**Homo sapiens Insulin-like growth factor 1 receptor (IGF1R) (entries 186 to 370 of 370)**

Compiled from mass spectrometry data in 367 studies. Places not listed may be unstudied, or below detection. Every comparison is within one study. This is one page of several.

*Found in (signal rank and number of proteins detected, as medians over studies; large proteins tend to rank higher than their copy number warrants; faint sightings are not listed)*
- cardiac endothelial cells	no. 5400 of 8400 (1 study)
- SEM cells	no. 5400 of 8100 (1 study)
- HFFF-TERT fibroblasts (Homo sapiens with Human betaherpesvirus 5)	no. 5300 of 7800 (1 study)
- MD55A3 cells	no. 5300 of 7700 (1 study)
- lung	no. 6100 of 9800 (2 studies, 5700 to 6500)
- Merkel cell carcinoma xenograft tumor (Homo sapiens with Mus musculus)	no. 6400 of 11000 (1 study)
- brain endothelial cells	no. 5900 of 8500 (1 study)
- kidney endothelial cells	no. 5900 of 8500 (1 study)
- prostate cancer cells	no. 6700 of 9600 (1 study)

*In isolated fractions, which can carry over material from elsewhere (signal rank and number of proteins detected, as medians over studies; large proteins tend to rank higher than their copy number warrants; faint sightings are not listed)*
- PANC-1 cells, cell surface	no. 25 of 1400 (1 study)
- MIA PaCa-2 cells, cell surface	no. 37 of 1300 (1 study)
- BEL-1 cells, cell surface	no. 51 of 2300 (1 study)
- SH-SY5Y cells, cell surface	no. 54 of 2300 (1 study)
- N/TERT keratinocytes, cell surface	no. 60 of 2800 (1 study)
- HaCaT cells, cell surface	no. 40 of 1100 (1 study)
- T128 cells, cell surface	no. 70 of 2800 (1 study)
- plasma cells, cell surface	no. 87 of 3500 (1 study)
- SEM cells, cell surface	no. 100 of 2400 (1 study)
- REH cells, cell surface	no. 140 of 2300 (1 study)
- RS4;11 cells, cell surface	no. 150 of 2600 (1 study)
- B-ALL cell lines, cell surface	no. 87 of 750 (1 study)
- HF-TERT fibroblasts, cell surface (Homo sapiens with human cytomegalovirus)	no. 130 of 1700 (1 study)
- HFFF-TERT fibroblasts, cell surface	no. 160 of 1900 (2 studies, 110 to 200)
- pancreatic cancer cell lines, cell surface	no. 240 of 3600 (1 study)
- BV-173 cells, cell surface	no. 210 of 2500 (1 study)
- TOM-1 cells, cell surface	no. 210 of 2300 (1 study)
- kidney organoids, cell surface	no. 82 of 350 (1 study)
- pancreatic stellate cells, cell surface	no. 200 of 1800 (1 study)
- MT-2 cells, extracellular vesicles (Homo sapiens with human T-lymphotropic virus 1)	no. 120 of 570 (1 study)
- myeloma cell lines, cell surface	no. 170 of 850 (1 study)
- MCF-7 cells, extracellular vesicles	no. 270 of 2100 (1 study)
- lung adenocarcinoma cell lines, membranes	no. 280 of 2200 (1 study)
- OVCAR-8 cells, cell surface	no. 220 of 1300 (1 study)
- metastatic melanoma tissue, extracellular vesicles	no. 500 of 6000 (1 study)
- HIPEC cells, extracellular vesicles	no. 320 of 2200 (1 study)
- SUP-B15 cells, cell surface	no. 330 of 2300 (1 study)
- SH-SY5Y cells, plasma membrane	no. 480 of 4600 (1 study)
- A549 cells, early endosomes (Homo sapiens with Influenza A virus)	no. 630 of 7400 (1 study)
- NLF cells, plasma membrane	no. 530 of 4300 (1 study)
- HEK293T cells, extracellular vesicles	no. 470 of 3400 (2 studies, 300 to 650)
- HIPEC cells, extracellular vesicles (Homo sapiens with Human betaherpesvirus 5)	no. 430 of 2300 (1 study)
- A549 cells, late endosomes (Homo sapiens with Influenza A virus)	no. 760 of 7200 (1 study)
- ARH-77 cells, cell surface	no. 460 of 2500 (1 study)
- LAPC-4 cells, extracellular vesicles	no. 710 of 5600 (1 study)
- L363 cells, cell surface	no. 580 of 3000 (1 study)
- RPMI 8226 cells, cell surface	no. 590 of 2900 (2 studies, 480 to 700)
- iPSC-derived astrocytes, extracellular vesicles	no. 680 of 3600 (1 study)
- iPSC-derived astrocytes, extracellular vesicles (Homo sapiens with JC polyomavirus)	no. 720 of 3600 (1 study)
- MCF7 cells, membrane and organelle fraction	no. 530 of 1800 (1 study)
- IMR-5 cells, plasma membrane	no. 830 of 4500 (1 study)
- retinal pigment epithelium, mitochondria-enriched fraction	no. 810 of 4100 (1 study)
- AMO-1 cells, cell surface	no. 710 of 3000 (2 studies, 550 to 880)
- KOPN-8 cells, cell surface	no. 600 of 2100 (1 study)
- trophectoderm stem cells, extracellular vesicles	no. 630 of 2300 (1 study)
- Expi293F cells, extracellular vesicles	no. 730 of 2900 (1 study)
- NGP cells, plasma membrane	no. 1100 of 5500 (1 study)
- SH-SY5Y cells, mitochondria	no. 860 of 3000 (1 study)
- NBL-S cells, plasma membrane	no. 1100 of 4800 (1 study)
- SK-N-BE(2)-C cells, plasma membrane	no. 1100 of 4900 (1 study)
- angular gyrus, sarkosyl-insoluble fraction	no. 1400 of 7500 (1 study)
- NB-EBC1 cells, plasma membrane	no. 1200 of 5000 (1 study)
- SK-N-AS cells, plasma membrane	no. 1100 of 4400 (1 study)
- neuroblastoma xenograft, plasma membrane	no. 1200 of 4400 (1 study)
- rhabdomyosarcoma cells, membranes	no. 1300 of 4500 (1 study)
- glioblastoma cells, mitochondria-associated membranes	no. 1900 of 7500 (1 study)

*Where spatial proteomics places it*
- plasma membrane	Flp-In 293 cells, fibroblasts, U2OS cells, HCC827 cells, NCI-H322 cells, HEK293 cells, SGBS preadipocytes, iNeurons, CFBE41o- cells, A549 cells

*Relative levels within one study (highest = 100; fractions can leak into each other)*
- biliary tract cancer cell lines 100, esophagus cancer cell lines 95, autonomic ganglia cancer cell lines 94, upper aerodigestive tract cancer cell lines 81, down to haematopoietic and lymphoid cancer cell lines 35
- MCF7 cells 100, HCC1569 cells 81, LCC2 cells 46, HCC1954 cells 39, down to HCC1187 cells 23
- MCF7 cells 100, BT-20 cells 68, HCC1143 cells 55, CAL-51 cells 53, down to MDA-MB-157 cells 29
- HCC1599 cells 100, HCC2157 cells 78, SUM185PE cells 39, MDA-MB-231 cells 34, down to HCC1937 cells 24
- induced pluripotent stem cells 100, HT-29 cells 93, RKO cells 29
- embryoid bodies 100, embryonic stem cells 53, foreskin fibroblasts 43
- BEL-1 cells cell surface 100, SEM cells cell surface 70, REH cells cell surface 59, TOM-1 cells cell surface 35, down to EBV B lymphoblastoid cells cell surface 1
- ALL-PO cells 100, HPB-ALL cells 81, ALL-SIL cells 79, SEM cells 59, down to COG-LL-394h cells 11
- KYSE-270 cells 100, COR-L24 cells 80, SU.86.86 cells 30, TT cells 1
- fractions of DiFi cells: extracellular vesicles 100, heavy extracellular vesicles 14
- fractions of HEK293T cells: REEP5-positive ER membrane vesicles 100, microsomes 46, whole 23
- fractions of HEK293T cells: SEC61b-positive ER membrane vesicles 100, microsomes 49, whole 31

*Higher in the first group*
- TYW2 knockout vs wild type, in human A375 melanoma cells: 1.5x (n=6)
- HIV-1 and SARS-CoV-2 co-infection vs mock, in primary human brain astrocytes cultured from healthy cortical tissue: 1.4x (n=3)
- 24 h after induction vs uninduced, both DMSO vehicle, in chromatin fraction of human BLaER1 cells: 2.6x (n=3)
- 3D culture vs 2D culture, in human C3A hepatocellular carcinoma cells: 2.5x (n=3)
- 1% O2 vs 20% O2 for 7 days, in primary human coronary artery endothelial cells cultured for 7 days: quantified only in 1% O2 (n=5)
- p62 knockdown vs control shRNA, in cultured human cancer cells carrying mutant p53 R273H: 1.6x (n=2)
- p53 and p62 double knockdown vs control shRNA, in cultured human cancer cells carrying mutant p53 R273H: 1.6x (n=2)
- Torin vs DMSO, in cultured human cells (FamB set): 1.3x (n=4)
- STM METTL3 inhibitor vs DMSO, in cultured human cells: 1.5x (n=4)
- embryoid body differentiation vs undifferentiated stem cells, in embryoid bodies differentiated from human H9 embryonic stem cells vs human H9 embryonic stem cells: 1.8x (n=3)
- gefitinib-resistant HCC827/GR vs parental HCC827, in human HCC827 lung adenocarcinoma cells: 1.6x (n=3)
- chronic heat stress 39 °C for 1 day vs 37 °C, wild type, in human HEK293T cells: 1.6x (n=3)
- chronic heat stress 39 °C for 4 days vs 37 °C, wild type, in human HEK293T cells: 1.5x (n=3)
- Torin2 (24 h) vs DMSO, in human HMC3 microglial cells: 1.8x (n=3)
- Ngn2-induced neurons (18 days) vs hiPSCs, in human hiPSC-derived Ngn2-induced neurons vs human hiPSCs: 2x (n=2)
- day 6 vs day 0 of neuronal differentiation, in H9 human embryonic stem cells differentiating into induced neurons by NGN2 induction: 1.5x (n=2)
- day 12 vs day 0 of neuronal differentiation, in H9 human embryonic stem cells differentiating into induced neurons by NGN2 induction: 1.4x (n=2)
- day 7 of neuronal differentiation vs undifferentiated iPSCs, in human KOLF2.1J iPSCs differentiated into neurons in culture: 2.8x (n=5)
- day 10 of neuronal differentiation vs undifferentiated iPSCs, in human KOLF2.1J iPSCs differentiated into neurons in culture: 2.6x (n=5)
- day 14 of neuronal differentiation vs undifferentiated iPSCs, in human KOLF2.1J iPSCs differentiated into neurons in culture: 2.7x (n=5)
- day 21 of neuronal differentiation vs undifferentiated iPSCs, in human KOLF2.1J iPSCs differentiated into neurons in culture: 2.3x (n=5)
- day 13 of differentiation vs day 0 iPSCs, in human Ff-I01 iPSCs differentiated into hepatocyte-like cells in 2D culture: 1.6x (n=3)
- day 17 of differentiation vs day 0 iPSCs, in human Ff-I01 iPSCs differentiated into hepatocyte-like cells in 2D culture: 2.8x (n=2)
- day 21 of differentiation vs day 0 iPSCs, in human Ff-I01 iPSCs differentiated into hepatocyte-like cells in 2D culture: 1.6x (n=3)
- 10 nM R1881 vs ethanol vehicle, in human LNCaP cells grown in charcoal-stripped serum medium: 3.4x (n=3)
- day 15 of differentiation vs day 0, wild type, in human LUHMES cells differentiated towards neurons in culture: 5.1x (n=3)
- squamous cell carcinoma vs adenocarcinoma, in early-stage non-small cell lung cancer tumours: 1.6x (n=32)
- TGF-β1 vs untreated, in human LX-2 hepatic stellate cell line lysates: 1.5x (n=6)
- wild-type FLI1 overexpression vs empty vector, in human MEG-01 megakaryoblastic cells: 1.9x (n=4)
- hydroxychloroquine vs water control, in human MIA PaCa-2 pancreatic cancer cells: quantified only in HCQ (n=3)
- EZH2 inhibitor vs DMSO, in human OCI-Ly8 diffuse large B cell lymphoma cells: 2.7x (n=4)
- RMC-7977 (168 h) vs DMSO, in human PANC-1 pancreatic cancer cells: 2.3x (n=3)
- day 3 vs day 0 of neuronal induction, 2D culture, in human ReNcell neural stem cells differentiated into neurons: 1.6x (n=2)
- heterozygous USP7 knockout vs wild type, differentiated, in human SH-SY5Y neuroblastoma cells: 1.5x (n=3)
- retinoic acid in 10% FBS for 6 days vs undifferentiated, in human SH-SY5Y neuroblastoma cells: 2.5x (n=3)
- retinoic acid then retinoic acid plus TPA in 10% FBS for 6 days vs undifferentiated, in human SH-SY5Y neuroblastoma cells: 3.3x (n=3)
- retinoic acid then retinoic acid plus TPA in 3% FBS for 6 days vs undifferentiated, in human SH-SY5Y neuroblastoma cells: 2.6x (n=3)
- EZH2 inhibitor vs DMSO, in human SU-DHL-6 diffuse large B cell lymphoma cells: 1.7x (n=4)
- DOT1L inhibitor plus EZH2 inhibitor vs DMSO, in human SU-DHL-6 diffuse large B cell lymphoma cells: 2.2x (n=4)
- MVA infection (12 h) vs mock-infected (12 h), in PMA-differentiated human THP-1 macrophages: 1.7x (n=2)
- MVA infection with cytosine arabinoside (12 h) vs mock-infected (12 h), in PMA-differentiated human THP-1 macrophages: 1.4x (n=2)
- Nutlin-3a (24 h) vs DMSO, in parental cells, in human U2OS osteosarcoma cells: 1.6x (n=10)
- etoposide-resistant WERI-ETOR vs parental WERI-RB1, in human WERI-RB1 retinoblastoma cells: 3.6x (n=5)

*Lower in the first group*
- 22Rv1 prostate cancer cells vs benign RWPE-1 cells, both in MEM, in human 22Rv1 prostate cancer cells vs human RWPE-1 benign prostate epithelial cells: 1.7x (n=3)
- CR-1-31-B (10 nM, 36 h) vs DMSO, in human A375 melanoma cells: 2.2x (n=4)
- BRAF-inhibitor-resistant A375R vs parental A375, both DMSO-treated, in BRAF-inhibitor-resistant human A375R melanoma cells selected with PLX4032 vs human A375 melanoma cells: 1.7x (n=4)
- cortical organoids (IDMA medium) vs undifferentiated iPSCs, in 10-week cortical organoids differentiated from human induced pluripotent stem cells vs human induced pluripotent stem cells (UCLiOO017-A-1 line): 2.5x (n=3)
- cortical organoids (BrainPhys medium) vs undifferentiated iPSCs, in 10-week cortical organoids differentiated from human induced pluripotent stem cells vs human induced pluripotent stem cells (UCLiOO017-A-1 line): 2.7x (n=3)
- MG132 vs DMSO in complete medium, in human HEK293T cells: 1.8x (n=4)
- MG132 vs DMSO in cysteine-free medium, in human HEK293T cells: 1.5x (n=4)
- Inflachromene (5 days) vs untreated, in proliferative early-passage human IMR90 lung fibroblasts: 1.7x (n=3)
- DMAG-17 (3 days) vs untreated, in proliferative early-passage human IMR90 lung fibroblasts: 1.6x (n=3)
- induced hepatocytes vs iPSCs, both control, in induced hepatocytes differentiated from human iPSCs in culture vs human induced pluripotent stem cells: 2x (n=5)
- day 1 vs day 0 of neuronal differentiation, in H9 human embryonic stem cells differentiating into induced neurons by NGN2 induction: 1.6x (n=2)
- day 2 vs day 0 of neuronal differentiation, in H9 human embryonic stem cells differentiating into induced neurons by NGN2 induction: 1.5x (n=2)
- day 60 vs day 5 of maturation, cTnC D65A mutant, in human iPSC-derived cardiomyocytes: 6.4x (n=3)
- LNCaP prostate cancer cells vs benign RWPE-1 cells, both in MEM, in human LNCaP prostate cancer cells vs human RWPE-1 benign prostate epithelial cells: 1.7x (n=3)
- CL1-5 cell line vs CL1-0 cell line, in membrane proteins from human lung adenocarcinoma cell lines: 6.2x (n=3)
- STARD7 shRNA knockdown vs control shRNA, in human MCF7 breast cancer cells: 1.6x (n=3)
- tamoxifen-resistant (TAMR) vs parental, both serum-starved and unstimulated, in human MCF7 breast cancer cells: 2.3x (n=3)
- long-term estrogen-deprived (LTED) cells in their own estrogen-free medium vs parental cells in normal medium, in human MCF7 breast cancer cells: 2x (n=3)
- tamoxifen-resistant (TAMR) cells with 4-hydroxytamoxifen vs parental cells in normal medium, in human MCF7 breast cancer cells: quantified only in parental (n=3)
- long-term estrogen deprivation vs parental regular medium, in human MCF7 breast cancer cells: 2.3x (n=3)
- day 59 duct-like organoids vs day 13 pancreatic progenitors, in pancreatic cells differentiated in vitro from human embryonic stem cell line HUES8: 1.7x (n=3)
- PC3 prostate cancer cells vs benign RWPE-1 cells, both in MEM, in human PC3 prostate cancer cells vs human RWPE-1 benign prostate epithelial cells: 1.8x (n=3)
- palbociclib alone (enlarged) vs palbociclib plus Torin1 for 6 days, in human RPE1 cells arrested in G1 with palbociclib: 2.2x (n=3)
- KSFM vs MEM culture medium in RWPE-1 cells, in human RWPE-1 benign prostate epithelial cells: 1.7x (n=3)
- differentiated vs undifferentiated, wild type, in human SH-SY5Y neuroblastoma cells: 1.8x (n=3)
- VZV infection (48 h) vs uninfected, in human SK-N-BE2 neuroblastoma cells: 1.7x (n=12)

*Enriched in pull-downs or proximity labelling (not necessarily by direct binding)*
- CAR-BirA BioID vs control construct, in streptavidin pull-downs from human 16HBE bronchial epithelial cells: 31x (n=4)
- HA-calnexin pull-down vs HA tag alone, mock-infected, in anti-HA pull-downs from human A549 cells constitutively expressing HA-tagged proteins: quantified only in CNX mock (n=4)
- HA-SARS-CoV-2 ORF3 pull-down vs control pull-down, in anti-HA pull-downs from human A549 cells expressing HA-tagged viral proteins: 4.5x (n=4)
- RP11-433J24.5 microprotein pull-down vs FLAG control, in anti-FLAG pull-downs from human cells expressing FLAG-tagged constructs: quantified only in RP11-433J24.5 bait (n=3)
- Kir2.1 Δ314-315 mutant BioID vs transmembrane control BioID, in BirA*-FLAG bait BioID streptavidin pull-downs from human Flp-In T-REx 293 cells: quantified only in Kir2.1 mutant (n=3)
- wild-type GCase pull-down vs empty vector control, in anti-FLAG pull-downs from human Flp-In T-REx HEK293 cells inducibly expressing V5-FLAG-tagged GCase or empty vector: 5.1x (n=2)
- E326K GCase pull-down vs empty vector control, in anti-FLAG pull-downs from human Flp-In T-REx HEK293 cells inducibly expressing V5-FLAG-tagged GCase or empty vector: 3.6x (n=2)
- L444P GCase pull-down vs empty vector control, in anti-FLAG pull-downs from human Flp-In T-REx HEK293 cells inducibly expressing V5-FLAG-tagged GCase or empty vector: 5.6x (n=2)
- EPHB6-BirA*-FLAG pull-down vs YFP-BirA*-FLAG control, in streptavidin pull-downs from human Flp-In T-REx HEK293 cells expressing BirA* fusion proteins, treated with tetracycline and biotin: quantified only in EPHB6 bait (n=3)
- biotinylated glycoproteins vs non-biotinylated background, parental cells, in cell surface of human 293T cells: 740x (n=4)
- biotinylated glycoproteins vs non-biotinylated background, TECPR2 mutant cells, in cell surface of human 293T cells: 1100x (n=4)
- EPHA2-BirA*-FLAG BioID vs YFP-BirA*-FLAG control, in streptavidin pull-downs from human HEK293 T-REx cells expressing BirA*-FLAG fusions, induced with tetracycline and treated with biotin: quantified only in EPHA2 BioID (n=3)
- TLR7 probe vs IgG control, in streptavidin pull-downs of cell-surface proximity-labelled human MEL562 melanoma cells: 49x (n=3)

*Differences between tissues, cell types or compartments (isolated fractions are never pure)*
- nucleus vs cytosol, resting cells, in Homo sapiens CD4+ T cells: 1.8x higher (n=3)
- isolated cerebral vessels vs bulk cortical tissue, in cortical brain tissue of healthy adult humans: 3.3x higher (n=4)
- heavy EVs vs small EVs, in conditioned medium of human DiFi colorectal cancer cells grown in a 3D hollow-fiber bioreactor: 3.3x lower (n=4)
- non-vesicular fraction vs small EVs, in conditioned medium of human DiFi colorectal cancer cells grown in a 3D hollow-fiber bioreactor: quantified only in Small EVs (n=4)
- foreskin fibroblasts vs HS980 embryonic stem cells, in Homo sapiens: 1.4x lower (n=3)
- microsomes vs cell lysate, in human HEK293T cells expressing cleavable epitope-tagged REEP5: 1.8x higher (n=3)
- microsomes vs cell lysate, in human HEK293T cells expressing cleavable epitope-tagged SEC61b: 1.5x higher (n=3)
- MoVes vs small EVs, in extracellular vesicles from human MDA-MB-231 breast cancer cells: 1.7x higher (n=3)
- nucleus vs cytosol, in human neural stem cells: 1.9x higher (n=4)
- RKO cells vs iPSCs, in Homo sapiens: 3.5x lower (n=3)
- RS4;11 B-ALL cells vs EBV B lymphoblastoid cells, in Homo sapiens cell surface: 270x higher (n=3)
- small extracellular vesicles vs cell lysate, in human SW480 colorectal cancer cells: quantified only in SW480 sEV (n=3)
- small extracellular vesicles vs cell lysate, in human SW620 colorectal cancer cells: quantified only in SW620 sEV (n=3)
- large extracellular vesicles vs cell lysate, in human SW620 colorectal cancer cells: quantified only in SW620 lEV (n=3)

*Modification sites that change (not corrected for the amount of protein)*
- K696 acetylation (P08069): MS-275 (3 µM, 24 h) vs untreated, in human HAP1 cells: 1.4x higher (n=3)
- K696 acetylation (P08069): HDAC2 knockout with catalytically inactive HDAC2 vs wild type, in human HAP1 cells: 2x higher (n=3)
- K696 acetylation (P08069): HDAC3 knockout with catalytically inactive HDAC3 vs wild type, in human HAP1 cells: 2.8x higher (n=3)
- K709 acetylation (P08069): MS-275 (3 µM, 24 h) vs untreated, in human HAP1 cells: 1.4x higher (n=3)
- K709 acetylation (P08069): HDAC2 knockout with catalytically inactive HDAC2 vs wild type, in human HAP1 cells: 2.5x higher (n=3)
- K709 acetylation (P08069): HDAC3 knockout with catalytically inactive HDAC3 vs wild type, in human HAP1 cells: 3.4x higher (n=3)
- S1339 phosphorylation (P08069): 8 days vs 0 min of differentiation, in human pluripotent stem cells differentiating into cerebral organoids: 2.6x higher (n=4)
- T1366 phosphorylation (P08069): PIM3 overexpression vs control, in human liver cancer cells: 1.7x higher (n=3)
- T1366 phosphorylation (P08069): 10 µM L41 (72 h) vs untreated, in human U251 glioblastoma cells: 1.9x lower (n=4)
- Y1161 phosphorylation (P08069): pancreatic tumor vs non-tumor tissue, in human pancreatic tissue: 4.5x lower (n=15)
- Y1165 phosphorylation (P08069): pancreatic tumor vs non-tumor tissue, in human pancreatic tissue: 6.2x lower (n=15)